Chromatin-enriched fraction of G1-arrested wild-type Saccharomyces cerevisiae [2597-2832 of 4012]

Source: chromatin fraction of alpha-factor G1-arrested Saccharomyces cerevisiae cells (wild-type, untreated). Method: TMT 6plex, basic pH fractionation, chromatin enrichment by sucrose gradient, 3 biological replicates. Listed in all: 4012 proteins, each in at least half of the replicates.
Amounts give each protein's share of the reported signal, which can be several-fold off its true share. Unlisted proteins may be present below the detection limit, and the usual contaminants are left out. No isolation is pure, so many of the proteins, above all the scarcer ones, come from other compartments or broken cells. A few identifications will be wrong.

| gene | description | share (ppm) | known location |
| --- | --- | --- | --- |
| GPP2 | Glycerol-1-phosphate phosphohydrolase 2 | 46 | cytoplasm and nucleus |
| RBA50 | RNA polymerase II-associated protein RBA50 | 45 | cytoplasm |
| BIK1 | Nuclear fusion protein BIK1 | 45 | cytoplasm and cytoskeleton |
| SAM37 | Sorting assembly machinery 37 kDa subunit | 45 | mitochondrion |
| CAF16 | CCR4-associated factor 16 | 45 | cytoplasm and nucleus |
| RFT1 | Man(5)GlcNAc(2)-PP-dolichol translocation protein RFT1 | 45 | endoplasmic reticulum |
| ELO3 | Fatty acid elongase 3 | 45 | endoplasmic reticulum |
| YKL063C | Uncharacterized protein YKL063C | 45 |  |
| PAM17 | Presequence translocated-associated motor subunit PAM17, mitochondrial | 45 | mitochondrion |
| CAT8 | Regulatory protein CAT8 | 45 | nucleus |
| RPC19 | DNA-directed RNA polymerases I and III subunit RPAC2 | 45 | nucleus and nucleolus |
| SMD1 | Small nuclear ribonucleoprotein Sm D1 | 45 | nucleus and cytoplasm |
| NRG1 | Transcriptional regulator NRG1 | 45 | nucleus |
| SPT8 | SAGA complex subunit SPT8 | 45 | nucleus |
| DPB11 | DNA replication regulator DPB11 | 45 | nucleus |
| ZTA1 | Probable quinone oxidoreductase | 45 |  |
| PTP3 | Tyrosine-protein phosphatase 3 | 45 | cytoplasm |
| VTC1 | Vacuolar transporter chaperone complex subunit 1 | 45 | vacuole and cytoplasm |
| MRPL23 | Large ribosomal subunit protein uL13m | 45 | mitochondrion |
| FAR7 | Factor arrest protein 7 | 45 |  |
| NPY1 | NAD-capped RNA hydrolase NPY1 | 45 | peroxisome |
| YAP1801 | Clathrin coat assembly protein AP180A | 45 | bud and bud neck |
| SOL1 | 6-phosphogluconolactonase-like protein 1 | 45 | cytoplasm and nucleus |
| RTT103 | Regulator of Ty1 transposition protein 103 | 44 | nucleus |
| PHO87 | Inorganic phosphate transporter PHO87 | 44 | membrane |
| YGL176C | Uncharacterized protein YGL176C | 44 |  |
| GPI8 | GPI-anchor transamidase | 44 | endoplasmic reticulum |
| LCL2 | Long chronological lifespan protein 2 | 44 |  |
| MCP2 | ABC1 family protein MCP2 | 44 | mitochondrion |
| DBF20 | Serine/threonine-protein kinase DBF20 | 44 |  |
| RSM24 | Small ribosomal subunit protein mS35 | 44 | mitochondrion |
| YGL159W | Uncharacterized protein YGL159W | 44 |  |
| RAX1 | Bud site selection protein RAX1 | 44 | cell membrane and bud neck |
| MRX4 | MIOREX complex component 4 | 44 | mitochondrion |
| AIM46 | Altered inheritance of mitochondria protein 46, mitochondrial | 44 | mitochondrion |
| SPP1 | COMPASS component SPP1 | 44 | nucleus |
| NPL4 | Nuclear protein localization protein 4 | 44 | cytoplasm and perinuclear region |
| PRP3 | U4/U6 small nuclear ribonucleoprotein PRP3 | 44 | nucleus |
| TED1 | Protein TED1 | 44 | endoplasmic reticulum |
| GPI13 | GPI ethanolamine phosphate transferase 3 | 44 | endoplasmic reticulum |
| BFA1 | Mitotic check point protein BFA1 | 44 | cytoplasm and cytoskeleton |
| PRR1 | Serine/threonine-protein kinase PRR1 | 44 | cytoplasm |
| HSP26 | Heat shock protein 26 | 44 |  |
| TOG1 | Transcription factor TOG1 | 44 | nucleus |
| KIN28 | Serine/threonine-protein kinase KIN28 | 43 | nucleus |
| YGR042W | Uncharacterized protein YGR042W | 43 |  |
| AXL1 | Putative protease AXL1 | 43 | bud neck |
| TRK1 | High-affinity potassium transport protein | 43 | membrane |
| RNH1 | Ribonuclease H | 43 |  |
| APL5 | AP-3 complex subunit delta | 43 | Golgi and cytoplasmic vesicle |
| GIR2 | Protein GIR2 | 43 |  |
| NUR1 | Nuclear rim protein 1 | 43 | nucleus |
| DEG1 | tRNA pseudouridine(38/39) synthase | 43 | nucleus |
| JHD2 | Histone demethylase JHD2 | 43 | nucleus |
| ZRC1 | Vacuolar zinc transporter ZRC1 | 43 | vacuole |
| SUR1 | Mannosyl phosphorylinositol ceramide synthase SUR1 | 43 | membrane |
| FYV6 | Protein FYV6 | 43 | nucleus and chromosome |
| SWI6 | Regulatory protein SWI6 | 43 | nucleus and cytoplasm |
| RPP2B | Large ribosomal subunit protein P2B | 43 | cytoplasm |
| PTP1 | Tyrosine-protein phosphatase 1 | 43 | cytoplasm |
| MMP1 | S-methylmethionine permease 1 | 43 | membrane and endoplasmic reticulum |
| MTF1 | Mitochondrial transcription factor 1 | 43 | mitochondrion |
| ELO2 | Fatty acid elongase 2 | 43 | endoplasmic reticulum |
| FZO1 | Mitofusin FZO1 | 42 | mitochondrion |
| RAD6 | Ubiquitin-conjugating enzyme E2 2 | 42 | cytoplasm and nucleus |
| TAD3 | tRNA-specific adenosine deaminase subunit TAD3 | 42 | cytoplasm and nucleus |
| TPT1 | tRNA 2'-phosphotransferase | 42 |  |
| YPT10 | GTP-binding protein YPT10 | 42 | cell membrane and vesicle |
| GLN3 | Nitrogen regulatory protein GLN3 | 42 | nucleus |
| SPT14 | Phosphatidylinositol N-acetylglucosaminyltransferase GPI3 subunit | 42 | endoplasmic reticulum |
| COX2 | Cytochrome c oxidase subunit 2 | 42 | mitochondrion |
| SRC1 | Inner nuclear membrane protein SRC1 | 42 | nucleus |
| CSM1 | Monopolin complex subunit CSM1 | 42 | nucleus and nucleolus |
| SOK1 | Protein SOK1 | 42 | nucleus |
| RTP1 | RNA polymerase II assembly factor RTP1 | 42 | cytoplasm |
| RAD10 | DNA repair protein RAD10 | 42 | nucleus |
| SCM3 | Protein SCM3 | 42 | nucleus |
| TUS1 | Rho1 guanine nucleotide exchange factor TUS1 | 42 |  |
| SRP14 | Signal recognition particle subunit SRP14 | 42 | cytoplasm and nucleus |
| MRP8 | Uncharacterized protein MRP8 | 42 | cytoplasm |
| NAF1 | H/ACA ribonucleoprotein complex non-core subunit NAF1 | 42 | nucleus |
| YDR061W | Uncharacterized ABC transporter ATP-binding protein YDR061W | 42 | mitochondrion |
| YKL091C | CRAL-TRIO domain-containing protein YKL091C | 42 |  |
| SPC105 | Outer kinetochore KNL1 complex subunit SPC105 | 42 | nucleus and chromosome |
| ECM2 | Pre-mRNA-splicing factor SLT11 | 42 | nucleus |
| BUB2 | Mitotic check point protein BUB2 | 42 | cytoplasm and cytoskeleton |
| MGA2 | Protein MGA2 | 42 | membrane |
| CRT10 | Protein CRT10 | 42 |  |
| KKQ8 | Probable serine/threonine-protein kinase KKQ8 | 42 | cytoplasm |
| UBP14 | Ubiquitin carboxyl-terminal hydrolase 14 | 42 | cytoplasm and nucleus |
| MZM1 | Mitochondrial zinc maintenance protein 1, mitochondrial | 42 | mitochondrion |
| BPH1 | Beige protein homolog 1 | 41 | cytoplasm and membrane |
| PIS1 | CDP-diacylglycerol--inositol 3-phosphatidyltransferase | 41 | microsome membrane and endoplasmic reticulum |
| SYT1 | Arf guanine nucleotide exchange factor SYT1 | 41 | cytoplasm |
| LIP2 | Octanoyltransferase, mitochondrial | 41 | mitochondrion |
| PSY4 | Serine/threonine-protein phosphatase 4 regulatory subunit 2 | 41 | nucleus |
| SUT1 | Sterol uptake protein 1 | 41 | cytoplasm and nucleus |
| TNA1 | High-affinity nicotinic acid transporter | 41 | membrane |
| TOS7 | Uncharacterized membrane protein TOS7 | 41 | vacuole and cell membrane |
| MRS2 | Magnesium transporter MRS2, mitochondrial | 41 | mitochondrion |
| YAK1 | Dual specificity protein kinase YAK1 | 41 | cytoplasm and nucleus |
| BRL1 | Nucleus export protein BRL1 | 41 | nucleus |
| KXD1 | Biogenesis of lysosome-related organelles complex 1 subunit KXD1 | 41 | endosome |
| SHP1 | UBX domain-containing protein 1 | 41 | nucleus and cytoplasm |
| RSF2 | Respiration factor 2 | 41 | nucleus |
| AAD16 | Putative aryl-alcohol dehydrogenase AAD16 | 41 |  |
| IME4 | N(6)-adenosine-methyltransferase IME4 | 41 | cytoplasm and nucleus |
| YRB2 | Ran-specific GTPase-activating protein 2 | 41 | nucleus |
| ART5 | Arrestin-related trafficking adapter 5 | 41 |  |
| MOT3 | Transcriptional activator/repressor MOT3 | 41 | nucleus |
| MEF2 | Ribosome-releasing factor 2, mitochondrial | 41 | mitochondrion |
| RPP1 | Ribonuclease P/MRP protein subunit RPP1 | 41 | nucleus |
| PPN2 | Zinc-dependent endopolyphosphatase | 41 | vacuole |
| HIS3 | Imidazoleglycerol-phosphate dehydratase | 41 |  |
| FCY21 | Purine-cytosine permease FCY21 | 41 | membrane |
| SKM1 | Serine/threonine-protein kinase SKM1 | 41 |  |
| RTG3 | Retrograde regulation protein 3 | 41 | nucleus |
| SUV3 | ATP-dependent RNA helicase SUV3, mitochondrial | 41 | mitochondrion |
| YIL002W-A | Uncharacterized protein YIL002W-A | 41 |  |
| POA1 | ADP-ribose 1''-phosphate phosphatase | 40 |  |
| RRG9 | Required for respiratory growth protein 9, mitochondrial | 40 | mitochondrion |
| RPL17B | Large ribosomal subunit protein uL22B | 40 | cytoplasm |
| TRX1 | Thioredoxin-1 | 40 | nucleus and cytoplasm |
| BMT6 | 25S rRNA (uridine(2843)-N(3))-methyltransferase | 40 | cytoplasm and nucleus |
| YJL055W | LOG family protein YJL055W | 40 |  |
| PHO3 | Constitutive acid phosphatase | 40 |  |
| TAH18 | NADPH-dependent diflavin oxidoreductase 1 | 40 | cytoplasm and mitochondrion |
| ELP6 | Elongator complex protein 6 | 40 | cytoplasm and nucleus |
| ALE1 | Lysophospholipid acyltransferase | 40 | endoplasmic reticulum |
| COA1 | Cytochrome c oxidase assembly factor 1 | 40 | mitochondrion |
| NAT2 | Putative N-terminal acetyltransferase 2 | 40 | cytoplasm |
| RUP1 | UBA domain-containing protein RUP1 | 40 | cytoplasm and nucleus |
| PUF2 | mRNA-binding protein PUF2 | 40 | cytoplasm |
| VPS64 | Vacuolar protein sorting-associated protein 64 | 40 | endoplasmic reticulum |
| SGS1 | ATP-dependent helicase SGS1 | 40 | nucleus and nucleolus |
| INO4 | Protein INO4 | 40 | nucleus |
| RAD57 | DNA repair protein RAD57 | 40 | nucleus |
| PSD2 | Phosphatidylserine decarboxylase proenzyme 2 | 40 | Golgi and endosome membrane |
| BPT1 | Bile pigment transporter 1 | 40 | vacuole |
| ATG19 | Autophagy-related protein 19 | 40 | preautophagosomal structure membrane |
| NIT3 | Omega-amidase NIT3 | 40 |  |
| AI2 | Putative COX1/OXI3 intron 2 protein | 40 | mitochondrion |
| UTR1 | NAD(+) kinase | 40 |  |
| CSA1 | CDC5 pindle pole body anchor protein 1 | 40 | nucleus and cytoplasm |
| STB5 | Protein STB5 | 40 | nucleus |
| UBP12 | Ubiquitin carboxyl-terminal hydrolase 12 | 40 |  |
| DRS2 | Phospholipid-transporting ATPase DRS2 | 40 | Golgi and endosome membrane |
| YOR022C | Probable phospholipase YOR022C, mitochondrial | 40 | mitochondrion |
| CHL4 | Inner kinetochore subunit CHL4 | 40 | nucleus and chromosome |
| HOS2 | Probable histone deacetylase HOS2 | 40 | nucleus |
| ATP19 | ATP synthase subunit K, mitochondrial | 39 | mitochondrion |
| PPS1 | Dual specificity protein phosphatase PPS1 | 39 |  |
| RRP40 | Exosome complex component RRP40 | 39 | cytoplasm and nucleus |
| EMC3 | ER membrane protein complex subunit 3 | 39 | endoplasmic reticulum |
| MRPL39 | Large ribosomal subunit protein bL33m | 39 | mitochondrion |
| TPM2 | Tropomyosin-2 | 39 | cytoplasm and cytoskeleton |
| TRI1 | Protein TRI1 | 39 | cytoplasm and nucleus |
| ELM1 | Serine/threonine-protein kinase ELM1 | 39 |  |
| SEC22 | Protein transport protein SEC22 | 39 | membrane and endoplasmic reticulum |
| DAL81 | Transcriptional activator protein DAL81 | 39 | nucleus |
| SCM4 | Protein SCM4 | 39 | membrane |
| SEC39 | Protein transport protein SEC39 | 39 | endoplasmic reticulum |
| RPL13B | Large ribosomal subunit protein eL13B | 39 | cytoplasm |
| ALT1 | Alanine aminotransferase, mitochondrial | 39 | mitochondrion |
| GAL83 | SNF1 protein kinase subunit beta-3 | 39 | cytoplasm and nucleus |
| PXP2 | Peroxisomal protein 2 | 39 | peroxisome and cytoplasm |
| LTV1 | Protein LTV1 | 39 | nucleus and cytoplasm |
| NGL1 | RNA exonuclease NGL1 | 39 | mitochondrion |
| GRX1 | Glutaredoxin-1 | 39 | cytoplasm and nucleus |
| GCV3 | Glycine cleavage system H protein, mitochondrial | 39 | mitochondrion |
| SPC72 | Gamma tubulin complex adapter SPC72 | 39 | cytoplasm and cytoskeleton |
| ACA1 | ATF/CREB activator 1 | 39 | nucleus |
| TMA17 | Translation machinery-associated protein 17 | 39 | cytoplasm and nucleus |
| TIM54 | Mitochondrial import inner membrane translocase subunit TIM54 | 39 | mitochondrion |
| GNT1 | Glucose N-acetyltransferase 1 | 39 | Golgi and vacuole |
| PUT2 | Delta-1-pyrroline-5-carboxylate dehydrogenase, mitochondrial | 39 | mitochondrion |
| TRM13 | tRNA:m(4)X modification enzyme TRM13 | 38 | cytoplasm and nucleus |
| GPR1 | G protein-coupled receptor GPR1 | 38 | cell membrane |
| VMA22 | Vacuolar ATPase assembly protein VMA22 | 38 |  |
| NAM8 | Protein NAM8 | 38 |  |
| DFR1 | Dihydrofolate reductase | 38 |  |
| RRN10 | RNA polymerase I-specific transcription initiation factor RRN10 | 38 | nucleus and nucleolus |
| MLF3 | Protein MLF3 | 38 | cytoplasm |
| BAR1 | Barrierpepsin | 38 | secreted |
| YBP2 | YAP1-binding protein 2 | 38 | cytoplasm |
| GRX6 | Monothiol glutaredoxin-6 | 38 | vacuole |
| PET127 | Putative mitochondrial translation system component PET127 | 38 | mitochondrion |
| SLM2 | Phosphatidylinositol 4,5-bisphosphate-binding protein SLM2 | 38 | cell membrane |
| CYT1 | Cytochrome c1, heme protein, mitochondrial | 38 | mitochondrion |
| FOL2 | GTP cyclohydrolase 1 | 38 |  |
| SNU23 | 23 kDa U4/U6.U5 small nuclear ribonucleoprotein component | 38 | nucleus |
| END3 | Actin cytoskeleton-regulatory complex protein END3 | 38 | cell membrane and endosome membrane |
| EKI1 | Ethanolamine kinase | 38 | cytoplasm |
| OCA2 | Tyrosine-protein phosphatase-like protein OCA2 | 38 | cytoplasm |
| MGR3 | Mitochondrial inner membrane i-AAA protease supercomplex subunit MGR3 | 38 | mitochondrion |
| YKL071W | Uncharacterized oxidoreductase YKL071W | 38 | cytoplasm |
| HUA1 | Proline-rich protein HUA1 | 38 | cytoplasm |
| MRP49 | Large ribosomal subunit protein mL61 | 38 | mitochondrion |
| VPS27 | Vacuolar protein sorting-associated protein 27 | 38 | endosome membrane |
| GIS4 | Protein GIS4 | 38 | cytoplasm |
| AKR1 | Palmitoyltransferase AKR1 | 38 | early endosome membrane and Golgi |
| PYK2 | Pyruvate kinase 2 | 38 |  |
| RPP2A | Large ribosomal subunit protein P2A | 38 | cytoplasm |
| SMD2 | Small nuclear ribonucleoprotein Sm D2 | 37 | nucleus and cytoplasm |
| GUT2 | Glycerol-3-phosphate dehydrogenase, mitochondrial | 37 | mitochondrion |
| SDS3 | Transcriptional regulatory protein SDS3 | 37 | nucleus |
| HTD2 | Hydroxyacyl-thioester dehydratase type 2, mitochondrial | 37 | mitochondrion |
| NYV1 | Vacuolar v-SNARE NYV1 | 37 | vacuole |
| JHD1 | JmjC domain-containing histone demethylation protein 1 | 37 | nucleus |
| ADI1 | Acireductone dioxygenase | 37 | cytoplasm and nucleus |
| ZRG8 | Zinc-regulated protein 8 | 37 | cytoplasm and bud |
| CSE4 | Histone H3-like centromeric protein CSE4 | 37 | nucleus and chromosome |
| LAP3 | Cysteine proteinase 1, mitochondrial | 37 | cytoplasm and mitochondrion |
| SEN34 | tRNA-splicing endonuclease subunit SEN34 | 37 | nucleus and endomembrane system |
| SLD5 | DNA replication complex GINS protein SLD5 | 37 | nucleus |
| MCT1 | Malonyl CoA-acyl carrier protein transacylase, mitochondrial | 37 | mitochondrion |
| GPX2 | Glutathione peroxidase-like peroxiredoxin 2 | 37 | cytoplasm and nucleus |
| RUD3 | GRIP domain-containing protein RUD3 | 37 | Golgi |
| COS4 | Protein COS4 | 37 | membrane |
| AIM34 | Altered inheritance of mitochondria protein 34, mitochondrial | 37 | mitochondrion |
| CNB1 | Calcineurin subunit B | 37 |  |
| SUR2 | Sphingolipid C4-hydroxylase SUR2 | 37 | endoplasmic reticulum |
| UBR2 | E3 ubiquitin-protein ligase UBR2 | 37 | cytoplasm |
| SHR3 | Secretory component protein SHR3 | 37 | endoplasmic reticulum |
| LSM4 | LSM complex subunit LSM4 | 37 | nucleus and cytoplasm |
| SSP120 | Protein SSP120 | 37 |  |
| SNF6 | Transcription regulatory protein SNF6 | 37 | nucleus |
| ATE1 | Arginyl-tRNA--protein transferase 1 | 37 | cytoplasm |
| APA2 | Diadenosine 5',5'''-P1,P4-tetraphosphate phosphorylase 2 | 36 | cytoplasm and nucleus |
| NUS1 | Dehydrodolichyl diphosphate synthase complex subunit NUS1 | 36 | endoplasmic reticulum and lipid droplet |
| PRM1 | Plasma membrane fusion protein PRM1 | 36 | cell membrane |
| CBT1 | Cytochrome b termination protein 1 | 36 | mitochondrion |
| RSM27 | Small ribosomal subunit protein mS33 | 36 | mitochondrion |
| DNF3 | Probable phospholipid-transporting ATPase DNF3 | 36 | Golgi and endosome membrane |
| MAF1 | Repressor of RNA polymerase III transcription MAF1 | 36 | cytoplasm and nucleus |
| PSH1 | RING finger protein PSH1 | 36 | nucleus |